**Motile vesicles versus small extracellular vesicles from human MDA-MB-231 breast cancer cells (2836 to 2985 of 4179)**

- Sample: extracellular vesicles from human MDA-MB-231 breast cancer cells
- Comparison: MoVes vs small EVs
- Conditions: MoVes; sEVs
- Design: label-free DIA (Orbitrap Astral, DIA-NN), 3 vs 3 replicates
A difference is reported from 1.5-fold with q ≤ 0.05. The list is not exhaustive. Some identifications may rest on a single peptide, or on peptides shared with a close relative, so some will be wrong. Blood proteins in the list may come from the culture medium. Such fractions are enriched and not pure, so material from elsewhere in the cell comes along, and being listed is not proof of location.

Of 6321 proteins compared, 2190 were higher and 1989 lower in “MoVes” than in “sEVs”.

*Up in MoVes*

| Gene name | Protein name | Fold change |
| --- | --- | --- |
| FBP2 | Fructose-1,6-bisphosphatase isozyme 2 | 3-fold |
| ENTR1 | Endosome-associated-trafficking regulator 1 | 3-fold |
| PKP1 | Plakophilin-1 | 3-fold |
| MYADM | Myeloid-associated differentiation marker | 2.9-fold |
| PSMA3 | Proteasome subunit alpha type-3 | 2.9-fold |
| DNAJC15 | DnaJ homolog subfamily C member 15 | 2.9-fold |
| PEPD | Xaa-Pro dipeptidase | 2.9-fold |
| PEA15 | Astrocytic phosphoprotein PEA-15 | 2.9-fold |
| DYNLRB1 | Dynein light chain roadblock-type 1 | 2.9-fold |
| TBC1D2B | TBC1 domain family member 2B | 2.9-fold |
| CLCN3 | H(+)/Cl(-) exchange transporter 3 | 2.9-fold |
| PLPP1 | Phospholipid phosphatase 1 | 2.9-fold |
| TRUB1 | Pseudouridylate synthase TRUB1 | 2.9-fold |
| DFFA | DNA fragmentation factor subunit alpha | 2.9-fold |
| SYNGR2 | Synaptogyrin-2 | 2.9-fold |
| TNFRSF12A | Tumor necrosis factor receptor superfamily member 12A | 2.9-fold |
| PFDN1 | Prefoldin subunit 1 | 2.9-fold |
| YWHAE | 14-3-3 protein epsilon | 2.9-fold |
| TMEM161B | Transmembrane protein 161B | 2.9-fold |
| SMPD1 | Sphingomyelin phosphodiesterase | 2.9-fold |
| NUDT1 | Oxidized purine nucleoside triphosphate hydrolase | 2.9-fold |
| SERPINB9 | Serpin B9 | 2.9-fold |
| SEMA7A | Semaphorin-7A | 2.9-fold |
| TXNDC17 | Thioredoxin domain-containing protein 17 | 2.9-fold |
| TMEM30A | Cell cycle control protein 50A | 2.9-fold |
| LGALS1 | Galectin-1 | 2.9-fold |
| IDE | Insulin-degrading enzyme | 2.8-fold |
| GLOD4 | Glyoxalase domain-containing protein 4 | 2.8-fold |
| PPP2R5C | Serine/threonine-protein phosphatase 2A 56 kDa regulatory subunit gamma isoform | 2.8-fold |
| NAAA | N-acylethanolamine-hydrolyzing acid amidase | 2.8-fold |
| KCTD5 | BTB/POZ domain-containing protein KCTD5 | 2.8-fold |
| UBE2S | Ubiquitin-conjugating enzyme E2 S | 2.8-fold |
| HPRT1 | Hypoxanthine-guanine phosphoribosyltransferase | 2.8-fold |
| LSM1 | U6 snRNA-associated Sm-like protein LSm1 | 2.8-fold |
| ANLN | Anillin | 2.8-fold |
| POTEI | POTE ankyrin domain family member I | 2.8-fold |
| DUT | Deoxyuridine 5'-triphosphate nucleotidohydrolase, mitochondrial | 2.8-fold |
| PANX1 | Pannexin-1 | 2.8-fold |
| MYO6 | Unconventional myosin-VI | 2.8-fold |
| ARMC10 | Armadillo repeat-containing protein 10 | 2.8-fold |
| HTATIP2 | Protein HTATIP2 | 2.8-fold |
| LGALS7 | Galectin-7 | 2.8-fold |
| FKBP8 | Peptidyl-prolyl cis-trans isomerase FKBP8 | 2.8-fold |
| HEXB | Beta-hexosaminidase subunit beta | 2.8-fold |
| POTEF | POTE ankyrin domain family member F | 2.8-fold |
| PSMA4 | Proteasome subunit alpha type-4 | 2.8-fold |
| ENTPD6 | Ectonucleoside triphosphate diphosphohydrolase 6 | 2.8-fold |
| SORT1 | Sortilin | 2.8-fold |
| FBXO30 | F-box only protein 30 | 2.8-fold |
| CHSY1 | Chondroitin sulfate synthase 1 | 2.8-fold |
| SLC10A3 | P3 protein | 2.7-fold |
| VAPB | Vesicle-associated membrane protein-associated protein B/C | 2.7-fold |
| RPL30 | Large ribosomal subunit protein eL30 | 2.7-fold |
| TPP1 | Tripeptidyl-peptidase 1 | 2.7-fold |
| PIGL | N-acetylglucosaminyl-phosphatidylinositol de-N-acetylase | 2.7-fold |
| ST6GALNAC4 | Alpha-N-acetyl-neuraminyl-2,3-beta-galactosyl-1,3-N-acetyl-galactosaminide alpha-2,6-sialyltransferase | 2.7-fold |
| TMEM165 | Putative divalent cation/proton antiporter TMEM165 | 2.7-fold |
| HFE | Hereditary hemochromatosis protein | 2.7-fold |
| CCDC88A | Girdin | 2.7-fold |
| DUS2 | tRNA-dihydrouridine(20) synthase [NAD(P)+]-like | 2.7-fold |
| KDELR1 | ER lumen protein-retaining receptor 1 | 2.7-fold |
| RETREG3 | Reticulophagy regulator 3 | 2.7-fold |
| YWHAG | 14-3-3 protein gamma | 2.7-fold |
| FBXO38 | F-box only protein 38 | 2.7-fold |
| CTSZ | Cathepsin Z | 2.7-fold |
| URM1 | Ubiquitin-related modifier 1 | 2.7-fold |
| B4GAT1 | Beta-1,4-glucuronyltransferase 1 | 2.7-fold |
| ESYT1 | Extended synaptotagmin-1 | 2.7-fold |
| TAGLN3 | Transgelin-3 | 2.7-fold |
| ST3GAL6 | Type 2 lactosamine alpha-2,3-sialyltransferase | 2.7-fold |
| DDT | D-dopachrome decarboxylase | 2.7-fold |
| GLCE | D-glucuronyl C5-epimerase | 2.7-fold |
| ARPC4 | Actin-related protein 2/3 complex subunit 4 | 2.7-fold |
| RIMOC1 | RAB7A-interacting MON1-CCZ1 complex subunit 1 | 2.7-fold |
| CTSL | Procathepsin L | 2.7-fold |

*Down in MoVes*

| Gene | Protein name | Fold change |
| --- | --- | --- |
| ILF3 | Interleukin enhancer-binding factor 3 | 2.1-fold |
| EXOSC8 | Exosome complex component RRP43 | 2.1-fold |
| GTF2A2 | Transcription initiation factor IIA subunit 2 | 2.1-fold |
| HNRNPA1 | Heterogeneous nuclear ribonucleoprotein A1 | 2.1-fold |
| CAMK2D | Calcium/calmodulin-dependent protein kinase type II subunit delta | 2.1-fold |
| LAMTOR2 | Ragulator complex protein LAMTOR2 | 2.1-fold |
| ATE1 | Arginyl-tRNA--protein transferase 1 | 2.1-fold |
| NUDT21 | Cleavage and polyadenylation specificity factor subunit 5 | 2.1-fold |
| FUBP3 | Far upstream element-binding protein 3 | 2.1-fold |
| CRIP2 | Cysteine-rich protein 2 | 2.1-fold |
| RMND5A | E3 ubiquitin-protein transferase RMND5A | 2.1-fold |
| CCZ1B | Vacuolar fusion protein CCZ1 homolog B | 2.1-fold |
| ITPRIPL2 | Inositol 1,4,5-trisphosphate receptor-interacting protein-like 2 | 2.1-fold |
| GOLGA2 | Golgin subfamily A member 2 | 2.1-fold |
| JAK1 | Tyrosine-protein kinase JAK1 | 2.1-fold |
| G3BP1 | Ras GTPase-activating protein-binding protein 1 | 2.1-fold |
| ANAPC5 | Anaphase-promoting complex subunit 5 | 2.1-fold |
| CTPS1 | CTP synthase 1 | 2.1-fold |
| ANKFY1 | Rabankyrin-5 | 2.1-fold |
| WAPL | Wings apart-like protein homolog | 2.1-fold |
| ZDHHC17 | Palmitoyltransferase ZDHHC17 | 2.1-fold |
| COL1A2 | Collagen alpha-2(I) chain | 2.1-fold |
| RAVER1 | Ribonucleoprotein PTB-binding 1 | 2.1-fold |
| DDX39A | ATP-dependent RNA helicase DDX39A | 2.1-fold |
| CCT2 | T-complex protein 1 subunit beta | 2.1-fold |
| ZNF622 | Cytoplasmic 60S subunit biogenesis factor ZNF622 | 2.1-fold |
| SMC2 | Structural maintenance of chromosomes protein 2 | 2.1-fold |
| SF3A2 | Splicing factor 3A subunit 2 | 2.1-fold |
| MOXD1 | DBH-like monooxygenase protein 1 | 2.1-fold |
| KCT2 | Keratinocyte-associated transmembrane protein 2 | 2.1-fold |
| PLEC | Plectin | 2.1-fold |
| PSMD13 | 26S proteasome non-ATPase regulatory subunit 13 | 2.1-fold |
| PANK4 | 4'-phosphopantetheine phosphatase | 2.1-fold |
| TRMT5 | tRNA (guanine(37)-N(1))-methyltransferase | 2.1-fold |
| PPIP5K2 | Inositol hexakisphosphate and diphosphoinositol-pentakisphosphate kinase 2 | 2.1-fold |
| CGAS | Cyclic GMP-AMP synthase | 2.1-fold |
| RPS27A | Ubiquitin-ribosomal protein eS31 fusion protein | 2.1-fold |
| RPL14 | Large ribosomal subunit protein eL14 | 2.1-fold |
| SRGAP2 | SLIT-ROBO Rho GTPase-activating protein 2 | 2.1-fold |
| MFAP3 | Microfibril-associated glycoprotein 3 | 2.1-fold |
| HNRNPF | Heterogeneous nuclear ribonucleoprotein F | 2.1-fold |
| ATG16L1 | Autophagy-related protein 16-1 | 2.1-fold |
| SLC4A2 | Anion exchange protein 2 | 2.1-fold |
| TACSTD2 | Tumor-associated calcium signal transducer 2 | 2.1-fold |
| CTBP1 | C-terminal-binding protein 1 | 2.1-fold |
| HELZ | Probable helicase with zinc finger domain | 2.1-fold |
| DHX35 | Probable ATP-dependent RNA helicase DHX35 | 2.1-fold |
| LRRK1 | Leucine-rich repeat serine/threonine-protein kinase 1 | 2.1-fold |
| KTN1 | Kinectin | 2.1-fold |
| INTS8 | Integrator complex subunit 8 | 2.1-fold |
| LMNA | Prelamin-A/C | 2.1-fold |
| FXR2 | RNA-binding protein FXR2 | 2.1-fold |
| EP300 | Histone acetyltransferase p300 | 2.1-fold |
| SEC24B | Protein transport protein Sec24B | 2.1-fold |
| LRRC47 | Leucine-rich repeat-containing protein 47 | 2.1-fold |
| MTMR6 | Phosphatidylinositol-3,5-bisphosphate 3-phosphatase MTMR6 | 2.1-fold |
| EHBP1 | EH domain-binding protein 1 | 2.1-fold |
| CD99L2 | CD99 antigen-like protein 2 | 2.1-fold |
| IGSF3 | Immunoglobulin superfamily member 3 | 2.1-fold |
| NFX1 | Transcriptional repressor NF-X1 | 2.1-fold |
| C8orf33 | UPF0488 protein C8orf33 | 2.1-fold |
| TMEM44 | Transmembrane protein 44 | 2-fold |
| CC2D1A | Coiled-coil and C2 domain-containing protein 1A | 2-fold |
| NME7 | Nucleoside diphosphate kinase homolog 7 | 2-fold |
| TRAPPC8 | Trafficking protein particle complex subunit 8 | 2-fold |
| NISCH | Nischarin | 2-fold |
| PLXNA2 | Plexin-A2 | 2-fold |
| MCOLN1 | Mucolipin-1 | 2-fold |
| NEMF | Ribosome quality control complex subunit NEMF | 2-fold |
| TEX10 | Testis-expressed protein 10 | 2-fold |
| MTHFD1 | C-1-tetrahydrofolate synthase, cytoplasmic | 2-fold |
| PLAU | Urokinase-type plasminogen activator | 2-fold |
| CA12 | Carbonic anhydrase 12 | 2-fold |
| RFC5 | Replication factor C subunit 5 | 2-fold |
| ZDHHC18 | Palmitoyltransferase ZDHHC18 | 2-fold |